**OJ1340_C08.105, Os07g0638100 protein in Oryza sativa [Q0D4A3]**

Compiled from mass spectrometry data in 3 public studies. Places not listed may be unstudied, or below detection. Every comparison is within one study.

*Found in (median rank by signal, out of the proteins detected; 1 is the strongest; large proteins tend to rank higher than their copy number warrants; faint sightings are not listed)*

- leaf; no. 850 of 7700 (2 studies, 460 to 1200)
- seed; no. 1400 of 6000 (1 study)
- seedling; no. 1300 of 4200 (1 study)

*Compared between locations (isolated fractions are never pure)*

- Oryza sativa; seed vs leaf: 3.2x lower (n=3)